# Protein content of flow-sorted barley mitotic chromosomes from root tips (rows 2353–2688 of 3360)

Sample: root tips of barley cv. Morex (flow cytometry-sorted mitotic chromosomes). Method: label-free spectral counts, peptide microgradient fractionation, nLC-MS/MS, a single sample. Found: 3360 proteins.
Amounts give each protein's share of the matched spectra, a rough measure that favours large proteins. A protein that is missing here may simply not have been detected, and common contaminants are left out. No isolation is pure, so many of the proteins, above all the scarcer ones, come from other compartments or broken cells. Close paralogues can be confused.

| rank | id | name | amount (ppm) |
| --- | --- | --- | --- |
| 2353 | A0A287RXP4 | Proteasome subunit beta | 64 |
| 2354 | A0A287RXX8 | Proteasome subunit beta | 64 |
| 2355 | A0A287X4T5 | Alba domain-containing protein | 64 |
| 2356 | A0A287X533 | Alba domain-containing protein | 64 |
| 2357 | A0A287WYD8 | Uncharacterized protein | 64 |
| 2358 | M0X0M4 | Uncharacterized protein | 64 |
| 2359 | A0A287WYE4 | Uncharacterized protein | 64 |
| 2360 | LOC123406958 | Predicted protein | 64 |
| 2361 | A0A287WY50 | Uncharacterized protein | 64 |
| 2362 | M0Z870 | DNA ligase | 64 |
| 2363 | LOC123452599 | Predicted protein | 64 |
| 2364 | A0A287LA57 | UBIQUITIN_CONJUGAT_2 domain-containing protein | 64 |
| 2365 | A0A287K274 | PB1 domain-containing protein | 64 |
| 2366 | A0A287HJE6 | MHD domain-containing protein | 64 |
| 2367 | A0A287G906 | Aminotran_1_2 domain-containing protein | 64 |
| 2368 | M0UVN4 | Aminotran_1_2 domain-containing protein | 64 |
| 2369 | LOC123446970 | Predicted protein | 64 |
| 2370 | A0A287PMV0 | FAD_binding_3 domain-containing protein | 64 |
| 2371 | LOC123425748 | Predicted protein | 64 |
| 2372 | A0A287FBW2 | BRO1 domain-containing protein | 64 |
| 2373 | A0A287K236 | PB1 domain-containing protein | 64 |
| 2374 | A0A287K243 | PB1 domain-containing protein | 64 |
| 2375 | A0A287K278 | PB1 domain-containing protein | 64 |
| 2376 | M0Z968 | Dolichyl-diphosphooligosaccharide--protein glycosyltransferase subunit 1 | 64 |
| 2377 | A0A287JUT1 | Dolichyl-diphosphooligosaccharide--protein glycosyltransferase subunit 1 | 64 |
| 2378 | A0A287JUM5 | Dolichyl-diphosphooligosaccharide--protein glycosyltransferase subunit 1 | 64 |
| 2379 | A0A287K2A4 | PB1 domain-containing protein | 64 |
| 2380 | A0A287EEA4 | Uncharacterized protein | 64 |
| 2381 | LOC123432180 | Predicted protein | 64 |
| 2382 | LOC123407213 | Conserved oligomeric Golgi complex subunit 7 | 64 |
| 2383 | A0A287XQD7 | Uncharacterized protein | 64 |
| 2384 | A0A287XQC8 | Uncharacterized protein | 64 |
| 2385 | A0A287P9P7 | SH3 domain-containing protein | 54 |
| 2386 | A0A287JIX6 | Bifunctional dihydrofolate reductase-thymidylate synthase | 54 |
| 2387 | nad9_2 | NADH dehydrogenase subunit 9 | 54 |
| 2388 | A0A287M759 | Uncharacterized protein | 54 |
| 2389 | A0A287SQE8 | Glycosyltransferase | 54 |
| 2390 | A0A287SQE3 | Glycosyltransferase | 54 |
| 2391 | A0A287W5B1 | Phosphoacetylglucosamine mutase | 54 |
| 2392 | A0A287WT02 | Transmembrane 9 superfamily member | 54 |
| 2393 | LOC123428176 | Bifunctional dihydrofolate reductase-thymidylate synthase | 54 |
| 2394 | A0A287W2Z0 | AAA domain-containing protein | 54 |
| 2395 | A0A287JIQ1 | Bifunctional dihydrofolate reductase-thymidylate synthase | 54 |
| 2396 | A0A287WT87 | Transmembrane 9 superfamily member | 54 |
| 2397 | A0A287JIV4 | Bifunctional dihydrofolate reductase-thymidylate synthase | 54 |
| 2398 | A0A287JIK5 | Bifunctional dihydrofolate reductase-thymidylate synthase | 54 |
| 2399 | A0A287VI08 | Uncharacterized protein | 54 |
| 2400 | A0A287VI98 | Uncharacterized protein | 54 |
| 2401 | A0A287EYJ0 | Complex1_30kDa domain-containing protein | 54 |
| 2402 | atp8 | ATP synthase subunit 8 | 54 |
| 2403 | A0A287P9U0 | SH3 domain-containing protein | 54 |
| 2404 | A0A287QB60 | Uncharacterized protein | 54 |
| 2405 | A0A287PAY3 | SH3 domain-containing protein | 54 |
| 2406 | A0A287PA70 | Uncharacterized protein | 54 |
| 2407 | A0A287PAY8 | Uncharacterized protein | 54 |
| 2408 | A0A287TDN3 | Uncharacterized protein | 54 |
| 2409 | A0A287E1X6 | NB-ARC domain-containing protein | 54 |
| 2410 | A0A287E1X5 | NB-ARC domain-containing protein | 54 |
| 2411 | A0A287MUL7 | Uncharacterized protein | 54 |
| 2412 | A0A287X9F0 | Uncharacterized protein | 54 |
| 2413 | A0A287SMT3 | Thioredoxin domain-containing protein | 54 |
| 2414 | A0A287SMY3 | Thioredoxin domain-containing protein | 54 |
| 2415 | A0A287SMT0 | Thioredoxin | 54 |
| 2416 | A0A287SQW3 | TRASH domain-containing protein | 54 |
| 2417 | M0ZDJ2 | Uncharacterized protein | 54 |
| 2418 | A0A287UR83 | DCD domain-containing protein | 54 |
| 2419 | LOC123410219 | Acid phosphatase | 54 |
| 2420 | M0WYN7 | PCI domain-containing protein | 54 |
| 2421 | A0A287MBI6 | AP-4 complex subunit epsilon | 54 |
| 2422 | LOC123403425 | Ribonucloprotein | 54 |
| 2423 | A0A287WP26 | Uncharacterized protein | 54 |
| 2424 | A0A287WP25 | Uncharacterized protein | 54 |
| 2425 | A0A287QBH6 | Uncharacterized protein | 54 |
| 2426 | A0A287QBT0 | Uncharacterized protein | 54 |
| 2427 | A0A287QB89 | Uncharacterized protein | 54 |
| 2428 | A0A287QB46 | Uncharacterized protein | 54 |
| 2429 | A0A287PMA3 | Uncharacterized protein | 54 |
| 2430 | LOC123449488 | RNA helicase | 54 |
| 2431 | A0A287WV72 | Dihydrolipoamide acetyltransferase component of pyruvate dehydrogenase complex | 54 |
| 2432 | A0A287WUW0 | Dihydrolipoamide acetyltransferase component of pyruvate dehydrogenase complex | 54 |
| 2433 | A0A287WV64 | Dihydrolipoamide acetyltransferase component of pyruvate dehydrogenase complex | 54 |
| 2434 | LOC123395209 | Predicted protein | 54 |
| 2435 | A0A287VSA1 | Peptidase_S9 domain-containing protein | 54 |
| 2436 | A0A287PBN4 | Importin N-terminal domain-containing protein | 54 |
| 2437 | A0A287PAW4 | Importin N-terminal domain-containing protein | 54 |
| 2438 | A0A287SEZ9 | Semialdhyde_dh domain-containing protein | 54 |
| 2439 | A0A287QRD3 | PlsC domain-containing protein | 54 |
| 2440 | A0A287E6J4 | Uncharacterized protein | 54 |
| 2441 | LOC123451990 | 1-acylglycerol-3-phosphate O-acyltransferase | 54 |
| 2442 | LOC123449792 | Dolichyl-diphosphooligosaccharide--protein glycosyltransferase subunit 1 | 54 |
| 2443 | A0A287R6Z5 | Uncharacterized protein | 54 |
| 2444 | A0A287R774 | Uncharacterized protein | 54 |
| 2445 | A0A287WUX5 | Dihydrolipoamide acetyltransferase component of pyruvate dehydrogenase complex | 54 |
| 2446 | A0A287WV07 | Dihydrolipoamide acetyltransferase component of pyruvate dehydrogenase complex | 54 |
| 2447 | A0A287WV12 | Dihydrolipoamide acetyltransferase component of pyruvate dehydrogenase complex | 54 |
| 2448 | A0A287UQR5 | DCD domain-containing protein | 54 |
| 2449 | M0VKT8 | DCD domain-containing protein | 54 |
| 2450 | LOC123401180 | DCD domain-containing protein | 54 |
| 2451 | F2CPL4 | Predicted protein | 54 |
| 2452 | A0A287XWV4 | S5 DRBM domain-containing protein | 54 |
| 2453 | A0A287XX09 | S5 DRBM domain-containing protein | 54 |
| 2454 | LOC123410727 | Glutathione S-transferase | 54 |
| 2455 | A0A287FH00 | Uncharacterized protein | 54 |
| 2456 | M0VRE4 | S5 DRBM domain-containing protein | 54 |
| 2457 | A0A287E6K3 | Uncharacterized protein | 54 |
| 2458 | A0A287WT10 | Transmembrane 9 superfamily member | 54 |
| 2459 | A0A287WT86 | Transmembrane 9 superfamily member | 54 |
| 2460 | A0A287XUP2 | Uncharacterized protein | 54 |
| 2461 | A0A287NGC8 | Uncharacterized protein | 54 |
| 2462 | A0A287NG02 | Uncharacterized protein | 54 |
| 2463 | A0A287NGC9 | Uncharacterized protein | 54 |
| 2464 | A0A287T1N8 | AMPK1_CBM domain-containing protein | 54 |
| 2465 | A0A287XUV2 | Epimerase domain-containing protein | 54 |
| 2466 | A0A287XUQ0 | Epimerase domain-containing protein | 54 |
| 2467 | LOC123407623 | Predicted protein | 54 |
| 2468 | A0A287XV34 | Epimerase domain-containing protein | 54 |
| 2469 | A0A287WWL5 | NAD(P)-bd_dom domain-containing protein | 54 |
| 2470 | LOC123447966 | Alkaline/neutral invertase | 54 |
| 2471 | A0A287WWA6 | NAD(P)-bd_dom domain-containing protein | 54 |
| 2472 | A0A287WWA7 | NAD(P)-bd_dom domain-containing protein | 54 |
| 2473 | A0A287WWI3 | NAD(P)-bd_dom domain-containing protein | 54 |
| 2474 | A0A287WWM0 | NAD(P)-bd_dom domain-containing protein | 54 |
| 2475 | A0A287WWH9 | Epimerase domain-containing protein | 54 |
| 2476 | A0A287F5Z4 | Complex1_30kDa domain-containing protein | 54 |
| 2477 | A0A287VI15 | Uncharacterized protein | 54 |
| 2478 | A0A287VI92 | Uncharacterized protein | 54 |
| 2479 | A0A287NFW3 | Uncharacterized protein | 54 |
| 2480 | A0A287WEX5 | Uncharacterized protein | 54 |
| 2481 | A0A287WT91 | Transmembrane 9 superfamily member | 54 |
| 2482 | A0A287J903 | Uncharacterized protein | 54 |
| 2483 | LOC123413656 | monodehydroascorbate reductase (NADH) | 54 |
| 2484 | A0A287EWW0 | J domain-containing protein | 54 |
| 2485 | A0A287EWU0 | J domain-containing protein | 54 |
| 2486 | A0A287EWV3 | J domain-containing protein | 54 |
| 2487 | A0A287KBG3 | Uncharacterized protein | 54 |
| 2488 | A0A287KBA0 | Uncharacterized protein | 54 |
| 2489 | A0A287J9D6 | Uncharacterized protein | 54 |
| 2490 | A0A287J8Z7 | Uncharacterized protein | 54 |
| 2491 | A0A287J947 | Uncharacterized protein | 54 |
| 2492 | A0A287WN52 | Kinesin-like protein | 54 |
| 2493 | A0A287J938 | Uncharacterized protein | 54 |
| 2494 | A0A287J982 | Uncharacterized protein | 54 |
| 2495 | A0A287J987 | Uncharacterized protein | 54 |
| 2496 | A0A287J9C6 | Uncharacterized protein | 54 |
| 2497 | A0A287W337 | AAA domain-containing protein | 54 |
| 2498 | A0A287N3P5 | Threonine dehydratase | 54 |
| 2499 | A0A287WNH4 | Kinesin motor domain-containing protein | 54 |
| 2500 | A0A287WNE0 | Kinesin-like protein | 54 |
| 2501 | LOC123407716 | Haloacid dehalogenase-like hydrolase domain-containing protein 3 | 54 |
| 2502 | A0A287TG02 | Proteasome subunit alpha type | 54 |
| 2503 | A0A287TFZ4 | Proteasome subunit alpha type | 54 |
| 2504 | A0A287U7I2 | Uncharacterized protein | 54 |
| 2505 | A0A287WUK9 | Pyr_redox_2 domain-containing protein | 54 |
| 2506 | A0A287WUR7 | Pyr_redox_2 domain-containing protein | 54 |
| 2507 | A0A287W674 | Phosphoacetylglucosamine mutase | 54 |
| 2508 | M0Y459 | Phosphoacetylglucosamine mutase | 54 |
| 2509 | A0A287U945 | Uncharacterized protein | 54 |
| 2510 | A0A287U9N2 | Uncharacterized protein | 54 |
| 2511 | A0A287U980 | Uncharacterized protein | 54 |
| 2512 | A0A287SL85 | Abhydrolase_3 domain-containing protein | 54 |
| 2513 | A0A287U7C8 | Uncharacterized protein | 54 |
| 2514 | LOC123404604 | Proteasome subunit alpha type | 54 |
| 2515 | A0A287VSC1 | Thioredoxin domain-containing protein | 54 |
| 2516 | A0A287VS39 | Thioredoxin domain-containing protein | 54 |
| 2517 | A0A287VRV4 | Thioredoxin domain-containing protein | 54 |
| 2518 | A0A287VSC6 | Uncharacterized protein | 54 |
| 2519 | A0A287L871 | AMP-binding domain-containing protein | 54 |
| 2520 | A0A287WV55 | Dihydrolipoamide acetyltransferase component of pyruvate dehydrogenase complex | 54 |
| 2521 | A0A287WT15 | Transmembrane 9 superfamily member | 54 |
| 2522 | A0A287WT07 | Transmembrane 9 superfamily member | 54 |
| 2523 | A0A287WTN1 | Uncharacterized protein | 54 |
| 2524 | M0YM33 | LisH domain-containing protein | 54 |
| 2525 | A0A287QBV1 | LisH domain-containing protein | 54 |
| 2526 | A0A287X3C9 | Uncharacterized protein | 54 |
| 2527 | A0A287PI95 | NTP_transferase domain-containing protein | 54 |
| 2528 | A0A287SUY6 | PUM-HD domain-containing protein | 54 |
| 2529 | M0XRQ5 | PUM-HD domain-containing protein | 54 |
| 2530 | A0A287SUX3 | PUM-HD domain-containing protein | 54 |
| 2531 | A0A287SUX8 | PUM-HD domain-containing protein | 54 |
| 2532 | A0A287SUX0 | PUM-HD domain-containing protein | 54 |
| 2533 | A0A287SUU0 | PUM-HD domain-containing protein | 54 |
| 2534 | A0A287SUZ5 | PUM-HD domain-containing protein | 54 |
| 2535 | A0A287SUZ0 | PUM-HD domain-containing protein | 54 |
| 2536 | A0A287SUW0 | PUM-HD domain-containing protein | 54 |
| 2537 | LOC123399934 | Predicted protein | 54 |
| 2538 | M0Y7A7 | Methyltransf_11 domain-containing protein | 54 |
| 2539 | A0A287GDC6 | Uncharacterized protein | 54 |
| 2540 | A0A287G8X6 | Amidophosphoribosyltransferase | 54 |
| 2541 | A0A287G8Y4 | Amidophosphoribosyltransferase | 54 |
| 2542 | A0A287X362 | Uncharacterized protein | 54 |
| 2543 | A0A287X347 | Uncharacterized protein | 54 |
| 2544 | A0A287W5H9 | Phosphoacetylglucosamine mutase | 54 |
| 2545 | A0A287SUW5 | PUM-HD domain-containing protein | 54 |
| 2546 | A0A287GM27 | Uncharacterized protein | 54 |
| 2547 | A0A287GM05 | Uncharacterized protein | 54 |
| 2548 | A0A287GM41 | Uncharacterized protein | 54 |
| 2549 | A0A287M214 | Uncharacterized protein | 54 |
| 2550 | A0A287X993 | Uncharacterized protein | 54 |
| 2551 | LOC123413457 | Microtubule-associated protein MAP65-1a | 54 |
| 2552 | A0A287M205 | Uncharacterized protein | 54 |
| 2553 | A0A287M216 | Uncharacterized protein | 54 |
| 2554 | A0A287GLZ6 | Uncharacterized protein | 54 |
| 2555 | A0A287GM36 | Uncharacterized protein | 54 |
| 2556 | M0X7V3 | Uncharacterized protein | 54 |
| 2557 | A0A287GM09 | Uncharacterized protein | 54 |
| 2558 | A0A287GM13 | Uncharacterized protein | 54 |
| 2559 | LOC123449848 | Methyltransferase | 54 |
| 2560 | A0A287PRK3 | Uncharacterized protein | 54 |
| 2561 | A0A287GM04 | Uncharacterized protein | 54 |
| 2562 | A0A287GLZ5 | Uncharacterized protein | 54 |
| 2563 | A0A287GM11 | Uncharacterized protein | 54 |
| 2564 | A0A287SZ29 | ACT domain-containing protein | 54 |
| 2565 | A0A287SZ39 | Aspartokinase | 54 |
| 2566 | A0A287LHD4 | Uncharacterized protein | 54 |
| 2567 | A0A287LHD8 | Oxidored_q6 domain-containing protein | 54 |
| 2568 | A0A287LHF1 | Oxidored_q6 domain-containing protein | 54 |
| 2569 | A0A287PX86 | Methyltransferase | 54 |
| 2570 | A0A287X957 | Uncharacterized protein | 54 |
| 2571 | A0A287U7I7 | Uncharacterized protein | 54 |
| 2572 | A0A287U7K7 | Uncharacterized protein | 54 |
| 2573 | A0A287U7C2 | Uncharacterized protein | 54 |
| 2574 | A0A287X998 | Ribosomal protein | 54 |
| 2575 | A0A287X910 | Ribosomal protein | 54 |
| 2576 | M0XJP5 | NAD(P)-bd_dom domain-containing protein | 54 |
| 2577 | A0A287P9Z4 | tRNA (guanine(26)-N(2))-dimethyltransferase | 54 |
| 2578 | A0A287P9Z0 | tRNA (guanine(26)-N(2))-dimethyltransferase | 54 |
| 2579 | A0A287GLY6 | Uncharacterized protein | 54 |
| 2580 | LOC123411823 | Predicted protein | 54 |
| 2581 | A0A287R1Z6 | Uncharacterized protein | 54 |
| 2582 | A0A287X924 | Uncharacterized protein | 54 |
| 2583 | A0A287R1Y5 | Uncharacterized protein | 54 |
| 2584 | LOC123451838 | Predicted protein | 54 |
| 2585 | A0A287T808 | Uncharacterized protein | 54 |
| 2586 | A0A287T7Z7 | Uncharacterized protein | 54 |
| 2587 | A0A287T7Y2 | Uncharacterized protein | 54 |
| 2588 | A0A287T7Z2 | Uncharacterized protein | 54 |
| 2589 | A0A287KS58 | Peroxidase | 54 |
| 2590 | A0A287SZB1 | Aspartokinase | 54 |
| 2591 | A0A287T801 | Uncharacterized protein | 54 |
| 2592 | A0A287T7Z0 | Uncharacterized protein | 54 |
| 2593 | A0A287T7Z5 | Uncharacterized protein | 54 |
| 2594 | A0A287U7X4 | Uncharacterized protein | 54 |
| 2595 | A0A287PX74 | Methyltransferase | 54 |
| 2596 | A0A287X905 | Uncharacterized protein | 54 |
| 2597 | Rpr1 | Predicted protein | 54 |
| 2598 | A0A287SZ56 | Aspartokinase | 54 |
| 2599 | A0A287WN36 | Kinesin motor domain-containing protein | 54 |
| 2600 | A0A287WN64 | Kinesin motor domain-containing protein | 54 |
| 2601 | A0A287QB82 | LisH domain-containing protein | 54 |
| 2602 | A0A287WBK1 | Uncharacterized protein | 54 |
| 2603 | A0A287NCM7 | Protein kinase domain-containing protein | 54 |
| 2604 | A0A287N3I6 | Threonine dehydratase | 54 |
| 2605 | A0A287N3N5 | Threonine dehydratase | 54 |
| 2606 | A0A287SZB5 | Aspartokinase | 54 |
| 2607 | A0A287SZ46 | Aspartokinase | 54 |
| 2608 | A0A287MZX6 | Uncharacterized protein | 54 |
| 2609 | A0A287SZ67 | Aspartokinase | 54 |
| 2610 | A0A287VRY1 | Thioredoxin domain-containing protein | 54 |
| 2611 | A0A287VRY6 | Thioredoxin domain-containing protein | 54 |
| 2612 | A0A287SZ71 | Aspartokinase | 54 |
| 2613 | M0XKG5 | RuvB-like helicase | 54 |
| 2614 | A0A287GM08 | Uncharacterized protein | 54 |
| 2615 | A0A287GM03 | Uncharacterized protein | 54 |
| 2616 | LOC123450295 | Predicted protein | 54 |
| 2617 | A0A287X367 | Uncharacterized protein | 54 |
| 2618 | A0A287WBH5 | Uncharacterized protein | 54 |
| 2619 | A0A287WN65 | Kinesin motor domain-containing protein | 54 |
| 2620 | A0A287MSE0 | Cytochrome b5 heme-binding domain-containing protein | 54 |
| 2621 | A0A287KBG0 | Uncharacterized protein | 54 |
| 2622 | A0A287KBA4 | Uncharacterized protein | 54 |
| 2623 | A0A287KBE3 | Uncharacterized protein | 54 |
| 2624 | A0A287X358 | Uncharacterized protein | 54 |
| 2625 | M0XEX8 | Uncharacterized protein | 54 |
| 2626 | A0A287X3J4 | Uncharacterized protein | 54 |
| 2627 | A0A287X3F8 | Uncharacterized protein | 54 |
| 2628 | A0A287KBE7 | Uncharacterized protein | 54 |
| 2629 | A0A287I029 | Protein kinase domain-containing protein | 54 |
| 2630 | A0A287WN68 | Kinesin motor domain-containing protein | 54 |
| 2631 | A0A287PCL4 | Ribonucloprotein | 45 |
| 2632 | A0A287GZC7 | Uncharacterized protein | 45 |
| 2633 | A0A287QRA2 | Probable bifunctional methylthioribulose-1-phosphate dehydratase/enolase-phosphatase E1 | 45 |
| 2634 | A0A287MD25 | Uncharacterized protein | 45 |
| 2635 | A0A287QQT5 | Probable bifunctional methylthioribulose-1-phosphate dehydratase/enolase-phosphatase E1 | 45 |
| 2636 | A0A287GZB1 | Uncharacterized protein | 45 |
| 2637 | LOC123449187 | Ribonucloprotein | 45 |
| 2638 | A0A287WU52 | DNA topoisomerase I | 45 |
| 2639 | A0A287TK41 | PPM-type phosphatase domain-containing protein | 45 |
| 2640 | A0A287PSC4 | Uncharacterized protein | 45 |
| 2641 | A0A287SZJ6 | Uncharacterized protein | 45 |
| 2642 | A0A287TKK2 | PPM-type phosphatase domain-containing protein | 45 |
| 2643 | A0A287MD16 | Uncharacterized protein | 45 |
| 2644 | A0A287GZD8 | Uncharacterized protein | 45 |
| 2645 | M0WXZ5 | Uncharacterized protein | 45 |
| 2646 | A0A287XAJ7 | ADK_lid domain-containing protein | 45 |
| 2647 | A0A287GJS4 | Lipase_GDSL domain-containing protein | 45 |
| 2648 | A0A287GJV8 | Lipase_GDSL domain-containing protein | 45 |
| 2649 | A0A287GJT2 | Lipase_GDSL domain-containing protein | 45 |
| 2650 | A0A287FF11 | Uncharacterized protein | 45 |
| 2651 | A0A287ETK6 | Uncharacterized protein | 45 |
| 2652 | A0A287QQP4 | Probable bifunctional methylthioribulose-1-phosphate dehydratase/enolase-phosphatase E1 | 45 |
| 2653 | M0YZV3 | Uncharacterized protein | 45 |
| 2654 | A0A287EW72 | CYTOSOL_AP domain-containing protein | 45 |
| 2655 | A0A287GJU1 | Lipase_GDSL domain-containing protein | 45 |
| 2656 | A0A287GJU2 | Lipase_GDSL domain-containing protein | 45 |
| 2657 | A0A287EW53 | CYTOSOL_AP domain-containing protein | 45 |
| 2658 | A0A287JTT0 | Uncharacterized protein | 45 |
| 2659 | A0A287N9R7 | SERPIN domain-containing protein | 45 |
| 2660 | A0A287EW45 | CYTOSOL_AP domain-containing protein | 45 |
| 2661 | A0A287GZG5 | Uncharacterized protein | 45 |
| 2662 | M0WQP8 | MFS domain-containing protein | 45 |
| 2663 | A0A287TK52 | PPM-type phosphatase domain-containing protein | 45 |
| 2664 | A0A287EI07 | Uncharacterized protein | 45 |
| 2665 | A0A287DUD2 | Phosphotransferase | 45 |
| 2666 | A0A287DUD4 | Phosphotransferase | 45 |
| 2667 | A0A287DUD3 | Phosphotransferase | 45 |
| 2668 | A0A287WKQ5 | ANK_REP_REGION domain-containing protein | 45 |
| 2669 | A0A287WKP4 | ANK_REP_REGION domain-containing protein | 45 |
| 2670 | A0A287EI23 | Uncharacterized protein | 45 |
| 2671 | A0A287I1T2 | Uncharacterized protein | 45 |
| 2672 | A0A287IKA5 | Uncharacterized protein | 45 |
| 2673 | A0A287FHW1 | Protein kinase domain-containing protein | 45 |
| 2674 | A0A287FHU9 | Protein kinase domain-containing protein | 45 |
| 2675 | A0A287FHU3 | Protein kinase domain-containing protein | 45 |
| 2676 | M0XQF7 | Protein kinase domain-containing protein | 45 |
| 2677 | A0A287FHV0 | Protein kinase domain-containing protein | 45 |
| 2678 | A0A287FHW7 | Protein kinase domain-containing protein | 45 |
| 2679 | A0A287PDR0 | Ribonucloprotein | 45 |
| 2680 | A0A287IKG4 | Uncharacterized protein | 45 |
| 2681 | A0A287U555 | Cellulose synthase | 45 |
| 2682 | M0UQ61 | Uncharacterized protein | 45 |
| 2683 | M0Z794 | CPSF_A domain-containing protein | 45 |
| 2684 | A0A287TI29 | CPSF_A domain-containing protein | 45 |
| 2685 | A0A287SGP0 | Uncharacterized protein | 45 |
| 2686 | A0A287LLS5 | Tr-type G domain-containing protein | 45 |
| 2687 | A0A287L1V8 | Uncharacterized protein | 45 |
| 2688 | A0A287DWU3 | Uncharacterized protein | 45 |